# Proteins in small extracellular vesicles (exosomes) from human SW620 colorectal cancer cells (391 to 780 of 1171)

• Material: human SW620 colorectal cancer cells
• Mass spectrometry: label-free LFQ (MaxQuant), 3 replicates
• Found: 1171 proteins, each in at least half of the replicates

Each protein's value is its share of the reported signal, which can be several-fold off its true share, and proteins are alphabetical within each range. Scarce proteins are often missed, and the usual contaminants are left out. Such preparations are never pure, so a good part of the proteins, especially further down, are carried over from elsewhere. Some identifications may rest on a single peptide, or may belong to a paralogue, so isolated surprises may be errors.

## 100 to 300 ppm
• ABHD14B (Putative protein-lysine deacylase ABHD14B)  usual location: cytoplasm and nucleus
• ABI2 (Abl interactor 2)
• ACTR1A (Alpha-centractin)  usual location: cytoplasm and cytoskeleton
• ADGRG1 (Adhesion G-protein coupled receptor G1)  usual location: cell membrane and secreted
• AHSA1 (Activator of 90 kDa heat shock protein ATPase homolog 1)  usual location: cytoplasm and cytosol
• AKR1C3 (Aldo-keto reductase family 1 member C3 (Aldo-keto reductase family 1, member C3 (3-alpha hydroxysteroid dehydrogenase, type II), isoform CRA_a))
• ANXA6 (Annexin A6)  usual location: cytoplasm and melanosome
• ANXA7 (Annexin A7)
• ARHGAP12 (ARHGAP12 protein (Rho GTPase-activating protein 12))
• ARHGAP17 (Rho GTPase-activating protein 17)  usual location: membrane and cytoplasm
• ARL3 (ADP-ribosylation factor-like protein 3)  usual location: Golgi and cytoplasm
• ASNS (Asparagine synthetase [glutamine-hydrolyzing])
• ATP2B4 (Plasma membrane calcium-transporting ATPase 4)  usual location: cell membrane and cell projection
• B2M (Beta-2-microglobulin)  usual location: secreted and cell surface
• BRK1 (Protein BRICK1)  usual location: cytoplasm and cytoskeleton
• BROX (BRO1 domain-containing protein BROX)  usual location: nucleus
• CA9 (Carbonic anhydrase 9)  usual location: nucleus and nucleolus
• CACYBP (Calcyclin-binding protein)  usual location: nucleus and cytoplasm
• CAPG (Macrophage-capping protein)  usual location: nucleus and cytoplasm
• CAPN1 (Calpain-1 catalytic subunit)  usual location: cytoplasm and cell membrane
• CAPN2 (Calpain-2 catalytic subunit)  usual location: cytoplasm and cell membrane
• CBR1 (Carbonyl reductase [NADPH] 1)  usual location: cytoplasm
• CD44 (CD44 antigen)  usual location: cell membrane and cell projection
• CD47 (Leukocyte surface antigen CD47)  usual location: cell membrane
• CDC42BPB (Serine/threonine-protein kinase MRCK beta)  usual location: cytoplasm and cell membrane
• CEACAM1 (Cell adhesion molecule CEACAM1)  usual location: cell membrane and lateral cell membrane
• CEMIP2 (Cell surface hyaluronidase CEMIP2)  usual location: cell membrane
• CHMP2A (Charged multivesicular body protein 2a)  usual location: late endosome membrane and nucleus
• CIB1 (Calcium and integrin-binding protein 1)  usual location: membrane and cell membrane
• CLDN3 (Claudin-3)  usual location: cell junction and tight junction
• CLIC5 (Chloride intracellular channel protein 5)  usual location: cytoplasm and cytoskeleton
• COTL1 (Coactosin-like protein)  usual location: cytoplasm and cytoskeleton
• CPNE1 (Copine-1)
• CRABP2 (Cellular retinoic acid-binding protein 2)  usual location: cytoplasm and endoplasmic reticulum
• CRK (Adapter molecule crk)  usual location: cytoplasm and cell membrane
• CRKL (Crk-like protein)
• CSTB (Cystatin-B)  usual location: cytoplasm and nucleus
• CYFIP2 (Cytoplasmic FMR1-interacting protein 2)
• DCBLD2 (Discoidin, CUB and LCCL domain-containing protein 2)  usual location: membrane
• DDX3X (ATP-dependent RNA helicase DDX3X)
• DNAJA1 (DnaJ homolog subfamily A member 1)  usual location: membrane and cytoplasm
• DNAJA2 (DnaJ homolog subfamily A member 2)  usual location: membrane
• DNAJC5 (DnaJ homolog subfamily C member 5)  usual location: cytoplasm and cytosol
• DOCK6 (Dedicator of cytokinesis protein 6)  usual location: cytoplasm and perinuclear region
• DPYSL3 (Dihydropyrimidinase-related protein 3)  usual location: cytoplasm and cell projection
• DYNC2H1 (Cytoplasmic dynein 2 heavy chain 1)  usual location: cytoplasm and cytoskeleton
• DYNLL1 (Dynein light chain 1, cytoplasmic)  usual location: cytoplasm and cytoskeleton
• EEF1A2 (Elongation factor 1-alpha 2)  usual location: endoplasmic reticulum
• EIF4H (Eukaryotic translation initiation factor 4H)  usual location: cytoplasm and perinuclear region
• ENO2 (Gamma-enolase)  usual location: cytoplasm and cell membrane
• ESD (S-formylglutathione hydrolase)  usual location: cytoplasm and cytoplasmic vesicle
• EXOC4 (Exocyst complex component 4)  usual location: midbody and midbody ring
• FAM234A (Protein FAM234A)  usual location: membrane
• FDPS (Farnesyl pyrophosphate synthase)  usual location: cytoplasm
• FERMT1 (Fermitin family homolog 1)  usual location: cytoplasm and cytoskeleton
• FIBP (Acidic fibroblast growth factor intracellular-binding protein)  usual location: nucleus and endomembrane system
• FLOT2 (Flotillin-2 (HCG1998851, isoform CRA_h))
• G6PD (Glucose-6-phosphate 1-dehydrogenase)  usual location: cytoplasm and cytosol
• GFPT1 (Glutamine--fructose-6-phosphate aminotransferase [isomerizing] 1)
• GLO1 (Lactoylglutathione lyase)
• GLOD4 (Glyoxalase domain-containing protein 4)  usual location: mitochondrion
• GLRX3 (Glutaredoxin-3)  usual location: cytoplasm and cytosol
• GMFB (Glia maturation factor beta)
• GNA11 (Guanine nucleotide-binding protein subunit alpha-11)  usual location: cell membrane and cytoplasm
• GNG4 (Guanine nucleotide-binding protein G(I)/G(S)/G(O) subunit gamma-4)  usual location: cell membrane
• GNPDA1 (Glucosamine-6-phosphate deaminase 1)  usual location: cytoplasm
• GOLGA7 (Golgin subfamily A member 7)  usual location: Golgi
• GOT1 (Aspartate aminotransferase, cytoplasmic)  usual location: cytoplasm
• GSS (Glutathione synthetase)
• HINT1 (Adenosine 5'-monophosphoramidase HINT1)  usual location: cytoplasm and nucleus
• HLA-B (HLA class I histocompatibility antigen, B alpha chain)  usual location: cell membrane and endoplasmic reticulum
• HNRNPA1 (Heterogeneous nuclear ribonucleoprotein A1)
• HSP90B1 (Endoplasmin)  usual location: endoplasmic reticulum and sarcoplasmic reticulum lumen
• HSPH1 (Heat shock protein 105 kDa)  usual location: cytoplasm
• IGSF8 (Immunoglobulin superfamily member 8)  usual location: cell membrane
• IMPDH2 (Inosine-5'-monophosphate dehydrogenase 2)  usual location: cytoplasm and nucleus
• ITGB6 (Integrin beta)
• ITPA (Inosine triphosphate pyrophosphatase)  usual location: cytoplasm
• KRT18 (Keratin, type I cytoskeletal 18)  usual location: nucleus and cytoplasm
• LAD1 (Ladinin-1 (Lad-1))
• LIMA1 (LIM domain and actin-binding protein 1)  usual location: cytoplasm and cell junction
• LRRC57 (Leucine-rich repeat-containing protein 57)  usual location: membrane
• LRRC8A (Volume-regulated anion channel subunit LRRC8A)  usual location: cell membrane and lysosome
• LTA4H (Leukotriene A-4 hydrolase)  usual location: cytoplasm
• LYN (Tyrosine-protein kinase Lyn)  usual location: cell membrane and nucleus
• MAP2K1 (Dual specificity mitogen-activated protein kinase kinase 1)  usual location: cytoplasm and cytoskeleton
• MCTS1 (Malignant T-cell-amplified sequence 1)  usual location: cytoplasm
• MFGE8 (Lactadherin)  usual location: membrane and secreted
• MINK1 (Misshapen-like kinase 1)  usual location: cytoplasm and postsynaptic density
• MOB1A (MOB kinase activator 1A)
• MPP7 (MAGUK p55 subfamily member 7)  usual location: membrane and lateral cell membrane
• MPZL1 (Myelin protein zero-like protein 1)  usual location: membrane
• MTAP (S-methyl-5'-thioadenosine phosphorylase (EC 2.4.2.28) (5'-methylthioadenosine phosphorylase) (MTA phosphorylase) (MTAP) (MTAPase))
• MTOR (Serine/threonine-protein kinase mTOR)  usual location: lysosome and endoplasmic reticulum
• MTSS2 (Protein MTSS 2)  usual location: cytoplasm and cell projection
• MYADM (Myeloid-associated differentiation marker)  usual location: membrane
• MYH14 (Myosin-14)
• MYL1 (Myosin light chain 1/3, skeletal muscle isoform)
• MYO15B (Unconventional myosin-XVB)
• NAPG (Gamma-soluble NSF attachment protein)  usual location: membrane and Golgi
• NCSTN (Nicastrin)  usual location: membrane and cytoplasmic vesicle membrane
• NDRG3 (Protein NDRG3)
• NF1 (Neurofibromin)  usual location: nucleus and nucleolus
• NHSL3 (NHS-like protein 3)
• NUDT5 (ADP-sugar pyrophosphatase)
• OTUB1 (Ubiquitin thioesterase OTUB1)
• PABPC1 (Polyadenylate-binding protein 1)  usual location: cytoplasm and stress granule
• PAFAH1B1 (Platelet-activating factor acetylhydrolase IB subunit beta)  usual location: cytoplasm and cytoskeleton
• PAFAH1B2 (Platelet-activating factor acetylhydrolase IB subunit alpha2)  usual location: cytoplasm
• PAFAH1B3 (Platelet-activating factor acetylhydrolase IB subunit alpha1)  usual location: cytoplasm
• PAK2 (Serine/threonine-protein kinase PAK 2)  usual location: cytoplasm and nucleus
• PALD1 (Paladin)  usual location: cytoplasm and cytosol
• PARVA (Alpha-parvin (Parvin, alpha, isoform CRA_c))
• PCBP1 (Poly(rC)-binding protein 1)  usual location: nucleus and cytoplasm
• PCBP2 (Poly(rC)-binding protein 2)  usual location: nucleus and cytoplasm
• PCNA (Proliferating cell nuclear antigen)  usual location: nucleus
• PDLIM5 (PDZ and LIM domain protein 5)  usual location: postsynaptic density and presynapse
• PDLIM7 (PDZ and LIM domain protein 7)  usual location: cytoplasm and cytoskeleton
• PDZD11 (PDZ domain-containing protein 11)  usual location: secreted and cytoplasm
• PGLS (6-phosphogluconolactonase)  usual location: cytoplasm
• PLAUR (Urokinase plasminogen activator surface receptor)  usual location: cell membrane and cell projection
• PLCB3 (1-phosphatidylinositol 4,5-bisphosphate phosphodiesterase beta-3)  usual location: cytoplasm and membrane
• PLCD3 (1-phosphatidylinositol 4,5-bisphosphate phosphodiesterase delta-3)  usual location: membrane and cytoplasm
• PLEK2 (Pleckstrin-2)  usual location: cell projection and lamellipodium membrane
• PLSCR3 (Phospholipid scramblase 3)  usual location: mitochondrion and nucleus
• PLXNA1 (Plexin-A1)  usual location: cell membrane
• PPP2CA (Serine/threonine-protein phosphatase 2A catalytic subunit alpha isoform)  usual location: cytoplasm and nucleus
• PSME1 (Proteasome activator complex subunit 1)
• PTGES3 (Prostaglandin E synthase 3)  usual location: cytoplasm
• PTPRK (Receptor-type tyrosine-protein phosphatase kappa)
• QDPR (Dihydropteridine reductase)
• RAB14 (Ras-related protein Rab-14)  usual location: recycling endosome and early endosome membrane
• RAB1B (Ras-related protein Rab-1B)  usual location: cytoplasm and membrane
• RAB21 (Ras-related protein Rab-21)  usual location: endoplasmic reticulum and Golgi
• RAB2A (Ras-related protein Rab-2A)  usual location: endoplasmic reticulum and melanosome
• RAB5B (Ras-related protein Rab-5B)  usual location: cell membrane and early endosome membrane
• RAB8A (Ras-related protein Rab-8A)  usual location: cell membrane and Golgi
• RANBP1 (Ran-specific GTPase-activating protein)
• RAP1A (Ras-related protein Rap-1A)  usual location: cell membrane and cytoplasm
• RAP2A (Ras-related protein Rap-2a)  usual location: midbody and cell projection
• RHEB (GTP-binding protein Rheb)  usual location: endomembrane system and lysosome
• RHOF (Rho-related GTP-binding protein RhoF)  usual location: cell membrane and cytoplasm
• ROBO1 (Roundabout homolog 1)  usual location: cell membrane and cell projection
• RPL10A (Large ribosomal subunit protein uL1)  usual location: cytoplasm
• RPLP0 (Large ribosomal subunit protein uL10)  usual location: nucleus and cytoplasm
• RPS13 (Small ribosomal subunit protein uS15)  usual location: cytoplasm and nucleus
• RPS16 (Small ribosomal subunit protein uS9)  usual location: cytoplasm and nucleus
• RRAS2 (Ras-related protein R-Ras2)  usual location: cell membrane and Golgi
• RUVBL1 (RuvB-like 1)  usual location: nucleus and nucleoplasm
• SCARB1 (SCARB1 protein (Scavenger receptor class B member 1))
• SDCBP2 (Syntenin-2)  usual location: cytoplasm and nucleus
• SEPTIN11 (Septin 11, isoform CRA_b (Septin-11))
• SERPINB1 (Leukocyte elastase inhibitor)  usual location: secreted and cytoplasm
• SERPINB6 (Serpin B6 (Serpin peptidase inhibitor, clade B (Ovalbumin), member 6, isoform CRA_d))
• SH3BGRL3 (SH3 domain-binding glutamic acid-rich-like protein 3)  usual location: cytoplasm and cytosol
• SLC1A4 (Neutral amino acid transporter A)  usual location: membrane and melanosome
• SLC30A1 (Proton-coupled zinc antiporter SLC30A1)  usual location: cell membrane and basolateral cell membrane
• SLC38A5 (Sodium-coupled neutral amino acid transporter 5)  usual location: cell membrane
• SLK (STE20-like serine/threonine-protein kinase)  usual location: cytoplasm
• SND1 (Staphylococcal nuclease domain-containing protein 1)  usual location: cytoplasm and nucleus
• SNX9 (Sorting nexin-9)  usual location: cytoplasmic vesicle membrane and cell membrane
• SORD (Sorbitol dehydrogenase)  usual location: mitochondrion and cell projection
• SPN (Leukosialin)  usual location: membrane and cell projection
• SRGAP2 (SLIT-ROBO Rho GTPase-activating protein 2 (SRGAP2 protein))
• ST14 (Suppressor of tumorigenicity 14 protein)  usual location: membrane
• STK10 (Serine/threonine-protein kinase 10)  usual location: cell membrane
• STMN1 (Stathmin)  usual location: cytoplasm and cytoskeleton
• STRA6 (Stimulated by retinoic acid gene 6 protein homolog)
• STX3 (Syntaxin-3)
• STX4 (Syntaxin-4)  usual location: cell membrane and cell projection
• STXBP2 (Syntaxin-binding protein 2)
• SYT1 (Synaptotagmin-1)  usual location: cytoplasmic vesicle and secretory vesicle membrane
• TAX1BP3 (Tax1-binding protein 3)  usual location: cytoplasm and nucleus
• TJP2 (Tight junction protein 2)  usual location: cell junction and adherens junction
• TMOD3 (Tropomodulin-3)  usual location: cytoplasm and cytoskeleton
• TNFRSF10B (Tumor necrosis factor receptor superfamily member 10B)  usual location: membrane
• TRIM23 (E3 ubiquitin-protein ligase TRIM23)  usual location: cytoplasm and endomembrane system
• TUBB2B (Tubulin beta-2B chain)  usual location: cytoplasm and cytoskeleton
• TUBB8 (Tubulin beta-8 chain)  usual location: cytoplasm and cytoskeleton
• UBE2K (Ubiquitin-conjugating enzyme E2 K)  usual location: cytoplasm
• UBE2L3 (Ubiquitin-conjugating enzyme E2 L3)  usual location: nucleus and cytoplasm
• VPS28 (Vacuolar protein sorting-associated protein 28 homolog)  usual location: cell membrane and late endosome membrane
• VPS4A (Vacuolar protein sorting-associated protein 4A)  usual location: late endosome membrane and midbody
• VTA1 (Vacuolar protein sorting-associated protein VTA1 homolog)  usual location: cytoplasm and endosome membrane
• WARS1 (Tryptophan--tRNA ligase, cytoplasmic)  usual location: cytoplasm
• XPO1 (Exportin-1)  usual location: cytoplasm and nucleus
• YARS1 (Tyrosine--tRNA ligase, cytoplasmic)  usual location: cytoplasm and nucleus

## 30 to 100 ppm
• ABCC1 (Multidrug resistance-associated protein 1)  usual location: cell membrane and basolateral cell membrane
• ACP1 (Low molecular weight phosphotyrosine protein phosphatase)  usual location: cytoplasm
• ACTN4 (Alpha-actinin-4)
• ACTR3B (Actin-related protein 3B)  usual location: cytoplasm and cytoskeleton
• AIDA (Axin interactor, dorsalization-associated protein)
• AK1 (Adenylate kinase isoenzyme 1)
• AKR7A2 (Aflatoxin B1 aldehyde reductase member 2)
• AP1G1 (AP-1 complex subunit gamma-1)  usual location: Golgi and cytoplasmic vesicle
• AP1M1 (AP-1 complex subunit mu-1)  usual location: Golgi and cytoplasmic vesicle
• AP2A2 (AP-2 complex subunit alpha-2)  usual location: cell membrane and membrane
• AP2M1 (AP-2 complex subunit mu)
• ARAF (ARAF protein (Serine/threonine-protein kinase A-Raf))
• ARF5 (ADP-ribosylation factor 5)  usual location: Golgi and cytoplasm
• ATP2B1 (Plasma membrane calcium-transporting ATPase 1)  usual location: cell membrane and basolateral cell membrane
• ATP6V1A (V-type proton ATPase catalytic subunit A)  usual location: cytoplasm and cytosol
• BOLA2 (BolA-like protein 2)  usual location: cytoplasm and nucleus
• BZW1 (eIF5-mimic protein 2)
• C11orf54 (Ester hydrolase C11orf54)
• C2CD5 (C2 domain-containing protein 5)  usual location: cytoplasmic vesicle membrane and cytoplasm
• CARHSP1 (Calcium-regulated heat-stable protein 1)  usual location: cytoplasm and p-body
• CCDC50 (Coiled-coil domain-containing protein 50)  usual location: cytoplasm
• CCNY (Cyclin-Y)  usual location: cell membrane and nucleus
• CD82 (CD82 antigen)  usual location: cell membrane and cytoplasmic vesicle
• CDH13 (Cadherin-13)  usual location: cell membrane and cytoplasm
• CHMP1B (Charged multivesicular body protein 1b)  usual location: cytoplasm and cytosol
• CHMP4B (Charged multivesicular body protein 4b)  usual location: cytoplasm and cytosol
• CHMP5 (Charged multivesicular body protein 5)  usual location: cytoplasm and cytosol
• CHORDC1 (Cysteine and histidine-rich domain-containing protein 1)
• CLDND1 (Claudin domain-containing protein 1)
• CLIC3 (Chloride intracellular channel protein 3)  usual location: nucleus and membrane
• CLRN3 (Clarin-3)  usual location: membrane
• CMPK1 (UMP-CMP kinase)  usual location: nucleus and cytoplasm
• COBL (Protein cordon-bleu)  usual location: cell membrane and cytoplasm
• COPA (Coatomer subunit alpha)  usual location: cytoplasm and Golgi
• CORO7 (Coronin-7)  usual location: Golgi and cytoplasmic vesicle
• CPNE3 (Copine-3)  usual location: nucleus and cytoplasm
• CSNK1A1 (Casein kinase I isoform alpha)  usual location: cytoplasm and cytoskeleton
• CSNK1G3 (Casein kinase I isoform gamma-3)  usual location: cytoplasm
• CSNK2A1 (Casein kinase II subunit alpha)
• CUL5 (Cullin-5)  usual location: nucleus
• CXADR (Coxsackievirus and adenovirus receptor)  usual location: cell membrane and basolateral cell membrane
• DAG1 (Dystroglycan 1)  usual location: secreted and extracellular space
• DARS1 (Aspartate--tRNA ligase, cytoplasmic)  usual location: cytoplasm and cytosol
• DCXR (L-xylulose reductase)
• DDAH1 (N(G),N(G)-dimethylarginine dimethylaminohydrolase 1)
• DDT (D-dopachrome decarboxylase)  usual location: cytoplasm
• DDX19A (ATP-dependent RNA helicase DDX19A)  usual location: cytoplasm and nucleus
• DNAJB1 (DnaJ homolog subfamily B member 1)  usual location: cytoplasm and nucleus
• DNASE1L1 (Deoxyribonuclease-1-like 1)  usual location: endoplasmic reticulum
• DNM1 (Dynamin-1)
• DOCK9 (Dedicator of cytokinesis protein 9)  usual location: endomembrane system
• DPP3 (Dipeptidyl peptidase 3 (EC 3.4.14.4) (Dipeptidyl aminopeptidase III) (Dipeptidyl peptidase III))
• DSP (Desmoplakin)  usual location: cell junction and desmosome
• EEF1B2 (Elongation factor 1-beta)
• EEF1D (Elongation factor 1-delta)
• EEPD1 (Endonuclease/exonuclease/phosphatase family domain-containing protein 1)
• EIF2S3 (Eukaryotic translation initiation factor 2 subunit 3)  usual location: cytoplasm and cytosol
• EIF6 (Eukaryotic translation initiation factor 6)  usual location: cytoplasm and nucleus
• EPB41L5 (Band 4.1-like protein 5)  usual location: cytoplasm and cell junction
• ETF1 (Eukaryotic peptide chain release factor subunit 1)  usual location: cytoplasm
• EXOC1 (Exocyst complex component 1)  usual location: midbody and midbody ring
• EXOC2 (Exocyst complex component 2)  usual location: midbody and midbody ring
• EXOC7 (Exocyst complex component 7)  usual location: cytoplasm and cytosol
• EXOC8 (Exocyst complex component 8)  usual location: cytoplasm and perinuclear region
• FGD5 (FYVE, RhoGEF and PH domain-containing protein 5)  usual location: cytoplasm and cytoskeleton
• FMNL1 (Formin-like protein 1)  usual location: cytoplasm and cell membrane
• FOLR1 (Folate receptor alpha)  usual location: cell membrane and apical cell membrane
• FXYD6 (FXYD domain-containing ion transport regulator 6)  usual location: cell membrane
• GDI1 (Rab GDP dissociation inhibitor alpha)  usual location: cytoplasm and Golgi
• GNG5 (Guanine nucleotide-binding protein G(I)/G(S)/G(O) subunit gamma-5)  usual location: cell membrane
• GNPNAT1 (Glucosamine 6-phosphate N-acetyltransferase)  usual location: Golgi and endosome membrane
• GOT2 (Aspartate aminotransferase, mitochondrial)  usual location: mitochondrion and cell membrane
• GPRC5A (Retinoic acid-induced protein 3)  usual location: cell membrane and cytoplasmic vesicle membrane
• GPRC5C (G-protein-coupled receptor family C group 5 member C)
• GRHPR (Glyoxylate reductase/hydroxypyruvate reductase)
• HNRNPA2B1 (Heterogeneous nuclear ribonucleoproteins A2/B1)  usual location: nucleus and nucleoplasm
• HNRNPK (Heterogeneous nuclear ribonucleoprotein K)  usual location: cytoplasm and nucleus
• HSPA5 (Endoplasmic reticulum chaperone BiP)  usual location: endoplasmic reticulum and melanosome
• IARS1 (Isoleucine--tRNA ligase, cytoplasmic)  usual location: cytoplasm and cytosol
• IGF1R (Tyrosine-protein kinase receptor (EC 2.7.10.1))
• INF2 (Inverted formin-2)  usual location: cytoplasm and perinuclear region
• INPP5D (Phosphatidylinositol 3,4,5-trisphosphate 5-phosphatase 1)  usual location: cytoplasm and cell membrane
• ITCH (E3 ubiquitin-protein ligase Itchy homolog)  usual location: cell membrane and cytoplasm
• KIF5B (Kinesin-1 heavy chain)  usual location: cytoplasm and cytoskeleton
• LAMP1 (Lysosome-associated membrane glycoprotein 1)  usual location: lysosome and endosome membrane
• LAT2 (Linker for activation of T-cells family member 2)  usual location: cell membrane
• LDLR (Low-density lipoprotein receptor)
• LIMS4 (LIM and senescent cell antigen-like-containing domain protein)
• LLGL1 (Lethal(2) giant larvae protein homolog 1)  usual location: early endosome membrane and Golgi
• LRRC1 (Leucine-rich repeat-containing protein 1)  usual location: cytoplasm and membrane
• MACC1 (Metastasis-associated in colon cancer protein 1)  usual location: cytoplasm and nucleus
• MAPK1 (Mitogen-activated protein kinase 1)  usual location: cytoplasm and cytoskeleton
• MAPRE1 (Microtubule-associated protein RP/EB family member 1)  usual location: cytoplasm and cytoskeleton
• MCAM (Cell surface glycoprotein MUC18)  usual location: membrane
• MPZL2 (Myelin protein zero-like protein 2)  usual location: membrane
• MST1R (Macrophage-stimulating protein receptor)  usual location: membrane
• MTMR1 (Myotubularin-related protein 1)
• MTPN (Myotrophin)  usual location: cytoplasm and nucleus
• MUC13 (Mucin-13)  usual location: cell membrane and apical cell membrane
• MVB12A (Multivesicular body subunit 12A)  usual location: cytoplasm and nucleus
• NAMPT (Nicotinamide phosphoribosyltransferase)  usual location: nucleus and cytoplasm
• NAPA (Alpha-soluble NSF attachment protein)
• NAXE (NAD(P)H-hydrate epimerase)  usual location: mitochondrion and secreted
• NHSL1 (NHS-like protein 1)
• NPTN (Neuroplastin)  usual location: cell membrane and postsynaptic density
• NUDC (Nuclear migration protein nudC)  usual location: cytoplasm and cytoskeleton
• OCLN (Occludin)  usual location: cell membrane and cell junction
• OSTF1 (Osteoclast-stimulating factor 1)  usual location: cytoplasm
• PALS2 (Protein PALS2)  usual location: membrane
• PCBD1 (Pterin-4-alpha-carbinolamine dehydratase)  usual location: cytoplasm and nucleus
• PDLIM1 (PDZ and LIM domain protein 1)  usual location: cytoplasm and cytoskeleton
• PDLIM4 (PDZ and LIM domain protein 4)  usual location: cytoplasm and cytoskeleton
• PDXK (Pyridoxal kinase)  usual location: cytoplasm and cytosol
• PERP (p53 apoptosis effector related to PMP-22)  usual location: cell junction and desmosome
• PHGDH (D-3-phosphoglycerate dehydrogenase)
• PHLDA1 (Pleckstrin homology-like domain family A member 1)
• PIR (Pirin)  usual location: nucleus and cytoplasm
• PITPNA (Phosphatidylinositol transfer protein alpha isoform)
• PLCD1 (1-phosphatidylinositol 4,5-bisphosphate phosphodiesterase delta-1)
• PLXNB1 (Plexin-B1)  usual location: cell membrane and secreted
• PPIB (Peptidyl-prolyl cis-trans isomerase B)  usual location: virion and endoplasmic reticulum
• PPP1CB (Serine/threonine-protein phosphatase PP1-beta catalytic subunit)  usual location: cytoplasm and nucleus
• PPP3CA (Protein phosphatase 3 catalytic subunit alpha)  usual location: cytoplasm and cell membrane
• PRAG1 (Inactive tyrosine-protein kinase PRAG1)  usual location: cytoplasm and cell junction
• PREP (Prolyl endopeptidase)  usual location: cytoplasm
• PRKAR1A (cAMP-dependent protein kinase type I-alpha regulatory subunit)  usual location: cell membrane
• PRPS2 (Ribose-phosphate pyrophosphokinase 2)
• PSMA2 (Proteasome subunit alpha type-2)  usual location: cytoplasm and nucleus
• PSMA6 (Proteasome subunit alpha type (EC 3.4.25.1))
• PSMA7 (Proteasome subunit alpha type-7)  usual location: cytoplasm and nucleus
• PSMD10 (26S proteasome non-ATPase regulatory subunit 10)
• PSMD2 (26S proteasome non-ATPase regulatory subunit 2)
• PSME2 (Proteasome activator complex subunit 2)
• PSPH (Phosphoserine phosphatase)
• PTP4A2 (Protein tyrosine phosphatase type IVA 2)  usual location: cell membrane and early endosome
• PTTG1IP (Pituitary tumor-transforming gene 1 protein-interacting protein)
• RAB5A (Ras-related protein Rab-5A)  usual location: cell membrane and early endosome membrane
• RAB6D (Ras-related protein Rab-6D)
• RHBDF2 (Inactive rhomboid protein 2)  usual location: endoplasmic reticulum and cell membrane
• RHOC (Rho-related GTP-binding protein RhoC)
• RICTOR (Rapamycin-insensitive companion of mTOR)  usual location: cell membrane and endoplasmic reticulum
• RNH1 (Ribonuclease inhibitor)  usual location: cytoplasm and nucleus
• ROCK2 (Rho-associated protein kinase 2)  usual location: cytoplasm and cell membrane
• RPL18 (60S ribosomal protein L18)
• RPL4 (Large ribosomal subunit protein uL4)  usual location: cytoplasm
• RPL6 (Large ribosomal subunit protein eL6)  usual location: cytoplasm and cytosol
• RPL7 (Large ribosomal subunit protein uL30)  usual location: cytoplasm
• RPS10-NUDT3 (RPS10-NUDT3 readthrough)
• RPS11 (Small ribosomal subunit protein uS17)  usual location: cytoplasm and nucleus
• RPS18 (Small ribosomal subunit protein uS13)  usual location: cytoplasm
• RPS2 (Small ribosomal subunit protein uS5)  usual location: cytoplasm and nucleus
• RPS20 (Small ribosomal subunit protein uS10)  usual location: cytoplasm
• RPS3A (Small ribosomal subunit protein eS1)  usual location: cytoplasm and nucleus
• RPS4X (Small ribosomal subunit protein eS4, X isoform)  usual location: cytoplasm and nucleus
• RPS6KA3 (Ribosomal protein S6 kinase alpha-3)  usual location: nucleus and cytoplasm
• RPS7 (Small ribosomal subunit protein eS7)  usual location: cytoplasm and cytoskeleton
• RPS8 (Small ribosomal subunit protein eS8)  usual location: cytoplasm and membrane
• RPS9 (Small ribosomal subunit protein uS4)  usual location: cytoplasm and nucleus
• RPSA (40S ribosomal protein SA)
• RRM1 (Ribonucleoside-diphosphate reductase large subunit)  usual location: cytoplasm
• RUVBL2 (RuvB-like 2)  usual location: nucleus and nucleoplasm
• S100A14 (Protein S100-A14)  usual location: cytoplasm
• SARS (Serine--tRNA ligase, cytoplasmic)
• SEC24C (Protein transport protein Sec24C)  usual location: cytoplasmic vesicle and copii-coated vesicle membrane
• SEPT6 (Septin 6, isoform CRA_b (Septin-6))
• SH3BP4 (SH3 domain-binding protein 4)  usual location: membrane and clathrin-coated pit
• SHKBP1 (SH3KBP1 binding protein 1, isoform CRA_c (SH3KBP1-binding protein 1))
• SLC12A4 (Solute carrier family 12 member 4)  usual location: cell membrane
• SLC29A1 (Equilibrative nucleoside transporter 1)  usual location: basolateral cell membrane and apical cell membrane
• SLC38A1 (Sodium-coupled neutral amino acid transporter 1)
• SLC39A14 (Zinc transporter ZIP14)
• SLC44A2 (Choline transporter-like protein 2)  usual location: cell membrane and mitochondrion
• SLC5A3 (Sodium/myo-inositol cotransporter)  usual location: apical cell membrane and basolateral cell membrane
• SLC5A6 (Sodium-dependent multivitamin transporter)  usual location: cell membrane and apical cell membrane
• SMS (Spermine synthase)
• SNTB1 (Beta-1-syntrophin)  usual location: cell membrane and sarcolemma
• SPTBN2 (Spectrin beta chain, non-erythrocytic 2)  usual location: cytoplasm and cytoskeleton
• STXBP1 (Syntaxin-binding protein 1)  usual location: cytoplasm and cytosol
• SYPL1 (Synaptophysin-like protein 1)
• TAOK1 (Serine/threonine-protein kinase TAO1)  usual location: cytoplasm
• TBC1D10B (TBC1 domain family member 10B)  usual location: cytoplasm and cell membrane
• TBCA (Tubulin-specific chaperone A)
• TKFC (Triokinase/FMN cyclase)
• TMEM30A (Cell cycle control protein 50A)  usual location: membrane and cell membrane
• TNFRSF18 (Tumor necrosis factor receptor superfamily member 18)  usual location: cell membrane and secreted
• TPD52L2 (Tumor protein D54)
• TPM2 (Tropomyosin beta chain)
• TRIM29 (Tripartite motif-containing protein 29)  usual location: cytoplasm and lysosome
• TSPAN14 (Tetraspanin-14)  usual location: cell membrane
• TTYH3 (Protein tweety homolog 3)  usual location: cell membrane
• TUBA1A (Tubulin alpha-1A chain)  usual location: cytoplasm and cytoskeleton
• TUBA1C (Tubulin alpha chain)
• TUBA4A (Tubulin alpha-4A chain)  usual location: cytoplasm and cytoskeleton
• TUBB3 (Tubulin beta-3 chain)  usual location: cytoplasm and cytoskeleton
• UCHL3 (Ubiquitin carboxyl-terminal hydrolase isozyme L3)  usual location: cytoplasm
• UGDH (UDP-glucose 6-dehydrogenase)
• USP9X (Ubiquitin carboxyl-terminal hydrolase 9X)  usual location: cytoplasm and cytosol
• VAMP2 (Vesicle-associated membrane protein 2)
• VPS25 (Vacuolar protein-sorting-associated protein 25)  usual location: cytoplasm and endosome membrane
• VPS29 (Vacuolar protein sorting-associated protein 29 (Vesicle protein sorting 29))
• VPS37B (Vacuolar protein sorting-associated protein 37B)  usual location: late endosome membrane
• VSNL1 (Visinin-like protein 1)
• ZYX (Zyxin)  usual location: cytoplasm and cytoskeleton